## Achromobacter xylosoxidans Ax4 secretome in Vogel-Bonner medium versus LB

The Achromobacter xylosoxidans clinical strain Ax4 was grown either in rich LB broth or in the chemically defined Vogel-Bonner medium, which the study uses as a cystic fibrosis-mimicking condition. Proteins released into the culture supernatant were collected by trichloroacetic acid precipitation. The study's interest is the type VI secretion system (T6SS), an antibacterial weapon whose tube protein Hcp is shed into the medium when the system fires.

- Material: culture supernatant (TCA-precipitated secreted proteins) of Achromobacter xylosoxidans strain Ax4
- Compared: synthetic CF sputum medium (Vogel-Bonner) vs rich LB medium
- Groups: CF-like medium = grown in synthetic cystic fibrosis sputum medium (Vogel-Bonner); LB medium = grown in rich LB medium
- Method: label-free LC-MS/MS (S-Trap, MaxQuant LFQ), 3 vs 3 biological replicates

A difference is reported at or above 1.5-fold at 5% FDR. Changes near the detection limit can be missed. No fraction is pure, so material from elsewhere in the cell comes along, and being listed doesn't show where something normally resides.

Of 506 proteins tested, 107 were higher and 112 lower in “CF-like medium” than in “LB medium”.

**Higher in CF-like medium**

| Gene name | Name | Organism | Fold | Consistent replicates | q |
| --- | --- | --- | --- | --- | --- |
| BIZ92_30520 | 2-aminoethylphosphonate ABC transporter substrate-binding protein | Alcaligenes xylosoxydans | 70× | 3/3 | 1e-05 |
| ERS369984_01091 | Uncharacterized protein conserved in bacteria | Alcaligenes xylosoxydans | 66× | 3/3 | 0.0004 |
| ERS369984_01071 | Uncharacterized protein conserved in bacteria | Alcaligenes xylosoxydans | 45× | 3/3 | 3e-05 |
| yclQ_2 | Siderophore ABC transporter substrate-binding protein | Alcaligenes xylosoxydans | 18× | 3/3 | 7e-05 |
| ERS369984_04796 | Uncharacterized protein | Alcaligenes xylosoxydans | 12× | 3/3 | 2e-06 |
| ERS369984_04781 | Type III secretion regulator YopN/LcrE/InvE/MxiC | Alcaligenes xylosoxydans | 9.9× | 3/3 | 4e-05 |
| fumC | Fumarate hydratase class II | Alcaligenes xylosoxydans | 9.7× | 3/3 | 5e-05 |
| ERS369984_04662 | Nickel uptake substrate-specific transmembrane region | Alcaligenes xylosoxydans | 8.5× | 3/3 | 8e-06 |
| prpB | 2-methylisocitrate lyase | Alcaligenes xylosoxydans | 7.1× | 3/3 | 0.001 |
| hcp1 | Hemolysin-coregulated protein (Uncharacterized) | Alcaligenes xylosoxydans | 6.2× | 3/3 | 0.0003 |
| trpE | Anthranilate synthase component 1 | Alcaligenes xylosoxydans | 3.7× | 3/3 | 6e-05 |
| ERS369984_04885 | Predicted periplasmic/secreted protein | Alcaligenes xylosoxydans | 3.4× | 3/3 | 5e-05 |
| qmcA | FtsH protease regulator HflK | Alcaligenes xylosoxydans | 3.4× | 3/3 | 6e-05 |
| ERS369984_05408 | Uncharacterized iron-regulated protein | Alcaligenes xylosoxydans | 3.4× | 3/3 | 2e-05 |
| argB | Acetylglutamate kinase | Alcaligenes xylosoxydans | 3.2× | 3/3 | 5e-05 |
| etfB_2 | Electron transfer flavoprotein small subunit | Achromobacter xylosoxidans | 3× | 3/3 | 4e-05 |
| fadB1 | Enoyl-CoA hydratase 1 | Achromobacter xylosoxidans | 2.8× | 3/3 | 0.001 |
| skp | Outer membrane protein chaperone | Alcaligenes xylosoxydans | 2.8× | 3/3 | 0.0003 |
| nusA | Transcription termination/antitermination protein NusA | Alcaligenes xylosoxydans | 2.8× | 3/3 | 0.0009 |
| ERS369984_05692 | NAD dependent epimerase/dehydratase family | Alcaligenes xylosoxydans | 2.8× | 3/3 | 0.0004 |
| serA_3 | D-3-phosphoglycerate dehydrogenase | Alcaligenes xylosoxydans | 2.8× | 3/3 | 0.0006 |
| cysM | Cysteine synthase | Alcaligenes xylosoxydans | 2.7× | 3/3 | 0.0001 |
| dnaN | Beta sliding clamp | Achromobacter xylosoxidans | 2.6× | 3/3 | 0.0001 |
| ERS369984_04760 | PrkA family serine protein kinase | Achromobacter xylosoxidans | 2.6× | 3/3 | 0.0003 |
| ERS369984_04790 | Type III secretion apparatus protein, YscI/HrpB, C-terminal domain | Alcaligenes xylosoxydans | 2.5× | 3/3 | 0.0007 |
| ERS369984_06003 | Domain of uncharacterized function (DUF336) | Alcaligenes xylosoxydans | 2.5× | 3/3 | 0.001 |
| AXYL_01964 | Response regulator 3 | Achromobacter xylosoxidans | 2.4× | 3/3 | 0.0009 |
| pyrH | Uridylate kinase | Achromobacter xylosoxidans | 2.3× | 3/3 | 7e-05 |
| AXYL_05708 | Rhs element Vgr family protein 3 | Achromobacter xylosoxidans | 2.3× | 3/3 | 0.03 |
| groL_2 | 60 kDa chaperonin | Alcaligenes xylosoxydans | 2.3× | 3/3 | 0.0002 |
| eno | Enolase | Achromobacter xylosoxidans | 2.2× | 3/3 | 0.0002 |
| ERS369984_00539 | Alpha-2-macroglobulin family N-terminal region | Alcaligenes xylosoxydans | 2.2× | 3/3 | 0.001 |
| yiaO_4 | Extracytoplasmic solute receptor protein yiaO | Achromobacter xylosoxidans | 2.2× | 3/3 | 0.0008 |
| AXYL_00167 | Stringent starvation protein A | Achromobacter xylosoxidans | 2.2× | 3/3 | 0.001 |
| ptrA | Protease 3 | Alcaligenes xylosoxydans | 2.2× | 3/3 | 0.0004 |
| ybhB | Phospholipid-binding protein | Alcaligenes xylosoxydans | 2.1× | 3/3 | 0.002 |
| BIZ92_32205 | Reactive intermediate/imine deaminase | Alcaligenes xylosoxydans | 2.1× | 3/3 | 0.0001 |
| ERS369984_00511 | Glycerate dehydrogenase | Alcaligenes xylosoxydans | 2.1× | 3/3 | 0.002 |
| clpB | Chaperone protein ClpB | Alcaligenes xylosoxydans | 2.1× | 3/3 | 0.0008 |
| fpr_1 | Ferredoxin--NADP reductase | Achromobacter xylosoxidans | 2.1× | 3/3 | 0.004 |
| fur_2 | Ferric uptake regulation protein | Alcaligenes xylosoxydans | 2.1× | 3/3 | 0.001 |
| atpG | ATP synthase gamma chain | Alcaligenes xylosoxydans | 2.1× | 3/3 | 0.003 |
| argG | Argininosuccinate synthase | Alcaligenes xylosoxydans | 2× | 3/3 | 0.0002 |
| trxA_1 | Thioredoxin | Alcaligenes xylosoxydans | 2× | 3/3 | 0.002 |
| mdh_2 | Malate dehydrogenase | Alcaligenes xylosoxydans | 2× | 3/3 | 0.0001 |
| hisA | 1-(5-phosphoribosyl)-5-[(5-phosphoribosylamino)methylideneamino] imidazole-4-carboxamide isomerase | Alcaligenes xylosoxydans | 2× | 3/3 | 0.004 |
| puuE | 4-aminobutyrate aminotransferase PuuE | Alcaligenes xylosoxydans | 1.9× | 3/3 | 0.0002 |
| groS | 10 kDa chaperonin | Achromobacter xylosoxidans | 1.9× | 3/3 | 0.02 |
| gpmA | 2,3-bisphosphoglycerate-dependent phosphoglycerate mutase | Alcaligenes xylosoxydans | 1.9× | 3/3 | 0.01 |
| tig | Trigger factor | Alcaligenes xylosoxydans | 1.9× | 3/3 | 0.0003 |
| AXYL_01596 | 3-oxoacid CoA-transferase, B subunit 1 | Achromobacter xylosoxidans | 1.9× | 3/3 | 0.0009 |
| ERS369984_04105 | Tfp pilus assembly protein FimV | Alcaligenes xylosoxydans | 1.9× | 3/3 | 0.001 |
| bktB | Beta-ketothiolase BktB | Alcaligenes xylosoxydans | 1.8× | 3/3 | 0.0004 |
| adk | Adenylate kinase | Achromobacter xylosoxidans | 1.8× | 3/3 | 0.01 |
| rpsA | 30S ribosomal protein S1 | Alcaligenes xylosoxydans | 1.8× | 3/3 | 0.0003 |
| ydgA_3 | Bacterial protein of uncharacterized function (DUF945) | Alcaligenes xylosoxydans | 1.8× | 3/3 | 0.001 |
| xylF | D-xylose-binding periplasmic protein | Alcaligenes xylosoxydans | 1.8× | 3/3 | 0.0004 |
| invG | Type 3 secretion system secretin | Alcaligenes xylosoxydans | 1.8× | 3/3 | 0.001 |
| recA | Protein RecA | Achromobacter xylosoxidans | 1.8× | 3/3 | 0.006 |
| icd_1 | Isocitrate dehydrogenase | Achromobacter xylosoxidans | 1.8× | 3/3 | 0.0003 |
| ddl | D-alanine--D-alanine ligase | Alcaligenes xylosoxydans | 1.8× | 3/3 | 0.004 |
| fcuA_6 | Ferrichrome receptor FcuA | Alcaligenes xylosoxydans | 1.8× | 3/3 | 0.02 |
| tsf | Elongation factor Ts | Alcaligenes xylosoxydans | 1.8× | 3/3 | 0.001 |
| tpd | Pathogen-specific membrane antigen | Alcaligenes xylosoxydans | 1.7× | 3/3 | 0.02 |
| ompR2 | Transcriptional regulatory protein OmpR 2 | Achromobacter xylosoxidans | 1.7× | 3/3 | 0.003 |
| dapL_1 | Alanine transaminase | Alcaligenes xylosoxydans | 1.7× | 3/3 | 0.01 |
| futA1 | Iron ABC transporter substrate-binding protein | Alcaligenes xylosoxydans | 1.7× | 3/3 | 0.0002 |
| fliY_5 | Sulfate starvation-induced protein 7 | Achromobacter xylosoxidans | 1.7× | 3/3 | 0.01 |
| acrA_3 | Acriflavine resistance protein A | Alcaligenes xylosoxydans | 1.7× | 3/3 | 0.0009 |
| cbf2 | Peptidylprolyl isomerase | Alcaligenes xylosoxydans | 1.7× | 3/3 | 0.0007 |
| acrB_2 | Efflux pump membrane transporter | Alcaligenes xylosoxydans | 1.7× | 2/2 | 0.02 |
| ERS369984_02989 | Putative NADH-flavin reductase | Alcaligenes xylosoxydans | 1.7× | 3/3 | 0.005 |
| ERS369984_04719 | Valyl-tRNA synthetase | Achromobacter xylosoxidans | 1.7× | 3/3 | 0.03 |
| BIZ92_09805 | Dit-like phage tail protein N-terminal domain-containing protein | Alcaligenes xylosoxydans | 1.7× | 3/3 | 0.05 |
| lysN_5 | 2-aminoadipate transaminase | Alcaligenes xylosoxydans | 1.7× | 3/3 | 0.002 |
| lpdA | Dihydrolipoyl dehydrogenase | Achromobacter xylosoxidans | 1.6× | 3/3 | 0.0008 |
| asd | Aspartate-semialdehyde dehydrogenase | Alcaligenes xylosoxydans | 1.6× | 3/3 | 0.003 |
| pal | Peptidoglycan-associated protein | Alcaligenes xylosoxydans | 1.6× | 3/3 | 0.003 |
| fixJ1 | Transcriptional regulatory protein FixJ 1 | Achromobacter xylosoxidans | 1.6× | 3/3 | 0.05 |
| caiD_2 | Carnitinyl-CoA dehydratase | Alcaligenes xylosoxydans | 1.6× | 3/3 | 0.009 |
| gatA_11 | Glutamyl-tRNA(Gln) amidotransferase subunit A | Alcaligenes xylosoxydans | 1.6× | 3/3 | 0.005 |
| ERS369984_04988 | Uncharacterized protein | Alcaligenes xylosoxydans | 1.6× | 3/3 | 0.002 |
| dmlA_1 | D-malate dehydrogenase [decarboxylating] | Alcaligenes xylosoxydans | 1.5× | 3/3 | 0.003 |
| icd1 | Isocitrate dehydrogenase | Achromobacter xylosoxidans | 1.5× | 3/3 | 0.03 |
| ahpC | Alkyl hydroperoxide reductase C | Achromobacter xylosoxidans | 1.5× | 3/3 | 0.001 |
| macA | Macrolide-specific efflux protein macA | Alcaligenes xylosoxydans | 1.5× | 3/3 | 0.02 |

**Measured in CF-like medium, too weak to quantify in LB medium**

| Gene | Protein | Organism | Replicates detected |
| --- | --- | --- | --- |
| nadC | Quinolinate phosphoribosyltransferase [decarboxylating] | Alcaligenes xylosoxydans | 3/3 |
| fabG_30 | 3-oxoacyl-[acyl-carrier-protein] reductase FabG | Achromobacter xylosoxidans | 3/3 |
| potA_2 | Spermidine/putrescine import ATP-binding protein PotA | Alcaligenes xylosoxydans | 3/3 |
| cirA_1 | Colicin I receptor | Alcaligenes xylosoxydans | 3/3 |
| mvaA | 3-hydroxy-3-methylglutaryl coenzyme A reductase | Alcaligenes xylosoxydans | 3/3 |
| hemS | Hemin transport protein hemS | Alcaligenes xylosoxydans | 3/3 |
| hgpA | Heme-repressible hemoglobin-binding protein | Alcaligenes xylosoxydans | 3/3 |
| fcuA_1 | Ferrichrome receptor FcuA | Alcaligenes xylosoxydans | 3/3 |
| proX_2 | Glycine betaine-binding periplasmic protein | Alcaligenes xylosoxydans | 3/3 |
| ERS369984_03064 | Tripartite tricarboxylate transporter family receptor | Achromobacter xylosoxidans | 3/3 |
| ectC | L-ectoine synthase | Alcaligenes xylosoxydans | 3/3 |
| sodB_2 | Superoxide dismutase | Alcaligenes xylosoxydans | 3/3 |
| ERS369984_04617 | Cyclic di-GMP-binding protein | Alcaligenes xylosoxydans | 3/3 |
| ERS369984_05693 | 6-phosphogluconolactonase | Alcaligenes xylosoxydans | 3/3 |
| AXYL_05698 | Rhs element Vgr family protein 2 | Achromobacter xylosoxidans | 3/3 |
| trpG | Anthranilate synthase component II | Achromobacter xylosoxidans | 3/3 |
| fhuA_3 | Ferric hydroxamate uptake | Alcaligenes xylosoxydans | 3/3 |
| aceE_2 | Pyruvate dehydrogenase E1 component | Achromobacter xylosoxidans | 3/3 |
| clpP_1 | ATP-dependent Clp protease proteolytic subunit | Alcaligenes xylosoxydans | 3/3 |
| BIZ92_03175 | DUF1840 domain-containing protein | Alcaligenes xylosoxydans | 3/3 |
| prpD | 2-methylcitrate dehydratase | Alcaligenes xylosoxydans | 3/3 |

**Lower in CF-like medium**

| Symbol | Protein | Organism | Fold | Consistent replicates | q |
| --- | --- | --- | --- | --- | --- |
| gcvT | Aminomethyltransferase | Alcaligenes xylosoxydans | 10× | 3/3 | 8e-06 |
| gcvP | Glycine dehydrogenase (decarboxylating) | Achromobacter xylosoxidans | 6.2× | 3/3 | 0.0001 |
| fliK | Flagellar hook-length control protein | Alcaligenes xylosoxydans | 5.9× | 3/3 | 1e-05 |
| flgG_3 | Flagellar basal-body rod protein FlgG | Achromobacter xylosoxidans | 5.9× | 3/3 | 1e-05 |
| ERS369984_01887 | Flagellar protein FlaG | Alcaligenes xylosoxydans | 5.8× | 3/3 | 0.01 |
| flgC | Flagellar basal-body rod protein FlgC | Alcaligenes xylosoxydans | 5.7× | 3/3 | 1e-05 |
| flgK | Flagellar hook-associated protein 1 | Alcaligenes xylosoxydans | 5.5× | 3/3 | 3e-05 |
| flgF | Flagellar basal body protein | Alcaligenes xylosoxydans | 5.3× | 3/3 | 1e-05 |
| flgL | Hook-filament junction protein | Alcaligenes xylosoxydans | 5.2× | 3/3 | 1e-05 |
| ERS369984_05921 | Leucine ABC transporter subunit substrate-binding protein LivK | Alcaligenes xylosoxydans | 5.1× | 3/3 | 9e-05 |
| fliE | Flagellar hook-basal body complex protein FliE | Alcaligenes xylosoxydans | 5× | 3/3 | 2e-05 |
| ERS369984_01750 | Argininosuccinate lyase | Achromobacter xylosoxidans | 5× | 3/3 | 2e-05 |
| flgE_2 | Flagellar hook protein FlgE | Achromobacter xylosoxidans | 4.6× | 3/3 | 2e-05 |
| azu-1 | Azurin | Alcaligenes xylosoxydans | 4.5× | 3/3 | 1e-05 |
| flgD | Basal-body rod modification protein FlgD | Alcaligenes xylosoxydans | 4.4× | 3/3 | 2e-05 |
| braC_8 | Leucine-, isoleucine-, valine-, threonine-, and alanine-binding protein | Alcaligenes xylosoxydans | 4.1× | 3/3 | 2e-05 |
| amnC_2 | 2-aminomuconic 6-semialdehyde dehydrogenase | Alcaligenes xylosoxydans | 4× | 3/3 | 1e-05 |
| AXYL_04263 | Filamentous hemagglutinin family N-terminal domain protein 1 | Achromobacter xylosoxidans | 4× | 3/3 | 0.002 |
| ERS369984_02773 | Uncharacterized protein | Alcaligenes xylosoxydans | 3.7× | 3/3 | 0.0007 |
| dppA_1 | ABC transporter substrate-binding protein | Alcaligenes xylosoxydans | 3.6× | 3/3 | 4e-05 |
| ERS369984_05402 | Argininosuccinate lyase | Achromobacter xylosoxidans | 3.4× | 3/3 | 6e-05 |
| flaA | Flagellin | Alcaligenes xylosoxydans | 3.3× | 3/3 | 1e-05 |
| fliD | Flagellar hook-associated protein 2 | Alcaligenes xylosoxydans | 3.2× | 3/3 | 5e-05 |
| flgB_2 | Flagellar basal body rod protein FlgB | Alcaligenes xylosoxydans | 3.2× | 3/3 | 0.0001 |
| acsA_1 | Acetyl-coenzyme A synthetase | Achromobacter xylosoxidans | 3× | 3/3 | 0.03 |
| dppA_1 | Dipeptide-binding protein | Achromobacter xylosoxidans | 3× | 3/3 | 6e-05 |
| rpmG | 50S ribosomal protein L33 | Achromobacter xylosoxidans | 3× | 3/3 | 0.001 |
| ERS369984_01324 | Uncharacterized protein | Alcaligenes xylosoxydans | 2.9× | 3/3 | 9e-05 |
| ERS369984_03632 | Argininosuccinate lyase | Alcaligenes xylosoxydans | 2.9× | 3/3 | 0.001 |
| flgM | Anti-sigma-28 factor | Alcaligenes xylosoxydans | 2.8× | 3/3 | 0.01 |
| braC_4 | Branched-chain amino acid ABC transporter substrate-binding protein | Alcaligenes xylosoxydans | 2.7× | 3/3 | 7e-05 |
| katA | Catalase | Alcaligenes xylosoxydans | 2.7× | 2/2 | 0.002 |
| rplR | 50S ribosomal protein L18 | Achromobacter xylosoxidans | 2.7× | 3/3 | 0.0005 |
| gdhA_1 | Glutamate dehydrogenase | Alcaligenes xylosoxydans | 2.6× | 3/3 | 4e-05 |
| flgJ | Muramidase FlgJ | Alcaligenes xylosoxydans | 2.5× | 3/3 | 6e-05 |
| uvrA_2 | Excinuclease ABC subunit A | Achromobacter xylosoxidans | 2.4× | 3/3 | 0.0004 |
| fumB_1 | Fumarate hydratase class I | Achromobacter xylosoxidans | 2.4× | 3/3 | 6e-05 |
| cspB | Cold shock protein CspB | Achromobacter xylosoxidans | 2.4× | 3/3 | 6e-05 |
| fliC_2 | Flagellin | Alcaligenes xylosoxydans | 2.4× | 3/3 | 0.003 |
| uspE | Universal stress protein E | Alcaligenes xylosoxydans | 2.3× | 3/3 | 0.001 |
| paaK_2 | Phenylacetate-coenzyme A ligase | Alcaligenes xylosoxydans | 2.3× | 3/3 | 6e-05 |
| gabD_3 | Aldehyde dehydrogenase (NAD(+)) | Achromobacter xylosoxidans | 2.2× | 2/2 | 0.03 |
| rplK | 50S ribosomal protein L11 | Achromobacter xylosoxidans | 2.2× | 3/3 | 0.0003 |
| rpsO | 30S ribosomal protein S15 | Achromobacter xylosoxidans | 2.2× | 3/3 | 0.0002 |
| rpmA | 50S ribosomal protein L27 | Alcaligenes xylosoxydans | 2.2× | 3/3 | 0.009 |
| topB_1 | DNA topoisomerase | Achromobacter xylosoxidans | 2.1× | 3/3 | 0.0009 |
| sodB_1 | Superoxide dismutase | Alcaligenes xylosoxydans | 2.1× | 3/3 | 0.0001 |
| ERS369984_01689 | Outer membrane porin protein BP0840 | Alcaligenes xylosoxydans | 2.1× | 3/3 | 0.002 |
| rpsG | 30S ribosomal protein S7 | Alcaligenes xylosoxydans | 2.1× | 3/3 | 0.0009 |
| rpsE | 30S ribosomal protein S5 | Alcaligenes xylosoxydans | 2.1× | 3/3 | 0.0009 |
| pstS_3 | Phosphate-binding protein PstS | Alcaligenes xylosoxydans | 2× | 3/3 | 0.002 |
| ERS369984_03471 | Uncharacterized protein | Alcaligenes xylosoxydans | 2× | 2/2 | 0.03 |
| rplP | 50S ribosomal protein L16 | Alcaligenes xylosoxydans | 2× | 3/3 | 0.003 |
| ilvD_2 | Dihydroxy-acid dehydratase | Alcaligenes xylosoxydans | 2× | 3/3 | 0.0005 |
| rpsP | 30S ribosomal protein S16 | Alcaligenes xylosoxydans | 2× | 3/3 | 9e-05 |
| ERS369984_01717 | Hybrid peroxiredoxin hyPrx5 | Achromobacter xylosoxidans | 1.9× | 3/3 | 0.01 |
| ERS369984_01891 | Flagellar hook-length control protein FliK | Alcaligenes xylosoxydans | 1.9× | 3/3 | 0.0006 |
| AXYL_00574 | Receptor family ligand binding region family protein 5 | Achromobacter xylosoxidans | 1.9× | 3/3 | 0.01 |
| yobA | Copper resistance protein CopC | Alcaligenes xylosoxydans | 1.9× | 3/3 | 0.002 |
| BIZ92_01125 | ABC transporter permease | Alcaligenes xylosoxydans | 1.9× | 3/3 | 0.01 |
| rplD | 50S ribosomal protein L4 | Alcaligenes xylosoxydans | 1.9× | 3/3 | 0.0004 |
| rplO | 50S ribosomal protein L15 | Alcaligenes xylosoxydans | 1.9× | 3/3 | 0.0007 |
| rplC | 50S ribosomal protein L3 | Alcaligenes xylosoxydans | 1.9× | 3/3 | 9e-05 |
| ERS369984_04782 | Uncharacterized protein | Alcaligenes xylosoxydans | 1.9× | 3/3 | 0.01 |
| ERS369984_00046 | Putative outer membrane protein NMB0088 | Alcaligenes xylosoxydans | 1.9× | 2/2 | 0.004 |
| nuoG | NADH-quinone oxidoreductase | Achromobacter xylosoxidans | 1.8× | 3/3 | 0.0002 |
| rplU | 50S ribosomal protein L21 | Alcaligenes xylosoxydans | 1.8× | 3/3 | 0.001 |
| gsiB_5 | Glutathione-binding protein gsiB | Alcaligenes xylosoxydans | 1.8× | 3/3 | 0.0009 |
| acnA | Aconitate hydratase | Alcaligenes xylosoxydans | 1.8× | 3/3 | 0.0007 |
| ERS369984_03317 | Uncharacterized protein conserved in bacteria | Alcaligenes xylosoxydans | 1.8× | 3/3 | 0.002 |
| yhgF | 30S ribosomal protein S1 | Achromobacter xylosoxidans | 1.8× | 3/3 | 0.0007 |
| peb1A_3 | Amino acid ABC transporter substrate-binding protein | Alcaligenes xylosoxydans | 1.7× | 3/3 | 0.002 |
| pepA | Probable cytosol aminopeptidase | Achromobacter xylosoxidans | 1.7× | 3/3 | 0.002 |
| alaS_2 | Alanine--tRNA ligase | Alcaligenes xylosoxydans | 1.7× | 3/3 | 0.002 |
| fhuA_12 | Ferric hydroxamate uptake | Achromobacter xylosoxidans | 1.7× | 3/3 | 0.0004 |
| lptA | Lipopolysaccharide export system protein LptA | Alcaligenes xylosoxydans | 1.7× | 3/3 | 0.002 |
| dnaJ | Chaperone protein DnaJ | Alcaligenes xylosoxydans | 1.7× | 3/3 | 0.008 |
| ERS369984_02969 | ABC-type taurine transport system, periplasmic component | Alcaligenes xylosoxydans | 1.7× | 3/3 | 0.001 |
| parE | DNA topoisomerase 4 subunit B | Alcaligenes xylosoxydans | 1.7× | 3/3 | 0.009 |
| msrB_1 | Peptide methionine sulfoxide reductase MsrB | Alcaligenes xylosoxydans | 1.7× | 2/2 | 0.01 |
| ompV | Outer membrane protein ompV | Alcaligenes xylosoxydans | 1.7× | 3/3 | 0.001 |
| rpsK | 30S ribosomal protein S11 | Achromobacter xylosoxidans | 1.7× | 3/3 | 0.02 |
| metG | Methionine--tRNA ligase | Achromobacter xylosoxidans | 1.7× | 3/3 | 0.002 |
| metQ_5 | Lipoprotein | Achromobacter xylosoxidans | 1.7× | 3/3 | 0.001 |
| braC_7 | Leucine-, isoleucine-, valine-, threonine-, and alanine-binding protein | Alcaligenes xylosoxydans | 1.7× | 3/3 | 0.006 |
| O9570_08650 | Amino acid ABC transporter substrate-binding protein | Alcaligenes xylosoxydans | 1.7× | 3/3 | 0.01 |
| rplX | 50S ribosomal protein L24 | Achromobacter xylosoxidans | 1.7× | 3/3 | 0.0007 |
| rplV | 50S ribosomal protein L22 | Alcaligenes xylosoxydans | 1.7× | 3/3 | 0.01 |
| ERS369984_02919 | Acyl-CoA dehydrogenase, short-chain specific | Alcaligenes xylosoxydans | 1.7× | 3/3 | 0.002 |
| pcm1 | L-isoaspartyl protein carboxyl methyltransferase | Achromobacter xylosoxidans | 1.6× | 3/3 | 0.007 |
| ERS369984_03976 | Argininosuccinate lyase | Alcaligenes xylosoxydans | 1.6× | 3/3 | 0.005 |
| rpsQ | 30S ribosomal protein S17 | Achromobacter xylosoxidans | 1.6× | 3/3 | 0.005 |
| ERS369984_05993 | Electron transfer flavoprotein-ubiquinone oxidoreductase | Alcaligenes xylosoxydans | 1.6× | 3/3 | 0.02 |
| rpsI | 30S ribosomal protein S9 | Achromobacter xylosoxidans | 1.6× | 3/3 | 0.003 |
| rplN | 50S ribosomal protein L14 | Achromobacter xylosoxidans | 1.6× | 3/3 | 0.002 |
| suhB_3 | Inositol-1-monophosphatase | Alcaligenes xylosoxydans | 1.6× | 3/3 | 0.001 |
| infB | Translation initiation factor IF-2 | Alcaligenes xylosoxydans | 1.6× | 3/3 | 0.006 |
| thrS | Threonine--tRNA ligase | Alcaligenes xylosoxydans | 1.6× | 3/3 | 0.005 |
| sdhA | Succinate dehydrogenase flavoprotein subunit | Achromobacter xylosoxidans | 1.6× | 3/3 | 0.005 |
| carA | Carbamoyl-phosphate synthase small chain | Alcaligenes xylosoxydans | 1.6× | 3/3 | 0.001 |
| rplB | 50S ribosomal protein L2 | Alcaligenes xylosoxydans | 1.6× | 3/3 | 0.004 |
| rplF | 50S ribosomal protein L6 | Alcaligenes xylosoxydans | 1.6× | 3/3 | 0.003 |
| fusA_2 | Elongation factor G | Alcaligenes xylosoxydans | 1.5× | 3/3 | 0.001 |
| mdxE | Maltodextrin-binding protein mdxE | Alcaligenes xylosoxydans | 1.5× | 3/3 | 0.002 |
| BIZ92_22605 | ABC transporter substrate-binding protein | Alcaligenes xylosoxydans | 1.5× | 3/3 | 0.0005 |
| dnaK_2 | Chaperone protein DnaK | Achromobacter xylosoxidans | 1.5× | 3/3 | 0.0007 |

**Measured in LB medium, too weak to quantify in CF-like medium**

| Gene | Protein | Organism | Replicates detected |
| --- | --- | --- | --- |
| azu | Azurin | Alcaligenes xylosoxydans | 3/3 |
| ompW | Outer membrane protein W | Alcaligenes xylosoxydans | 3/3 |
| modA | Molybdate-binding periplasmic protein | Alcaligenes xylosoxydans | 3/3 |
| ERS369984_04722 | 2-oxoacid ferredoxin oxidoreductase | Alcaligenes xylosoxydans | 3/3 |
| rpsR | 30S ribosomal protein S18 | Achromobacter xylosoxidans | 3/3 |
| ssuA_2 | Putative aliphatic sulfonates-binding protein | Achromobacter xylosoxidans | 3/3 |

In Vogel-Bonner medium the Hcp tube protein and a Vgr-family T6SS spike protein are higher. Iron and heme acquisition proteins are also favoured there: a siderophore-binding protein is about 18-fold higher, and a ferrichrome receptor, a hemoglobin-binding protein and hemin transport protein HemS were detected only in that medium. Meanwhile, many flagellar proteins, including flagellin and hook and rod components, are several-fold lower. The two media differ in nutrients, iron and osmolarity, not only in resembling sputum, and supernatant proteins such as ribosomal subunits probably come partly from lysed cells.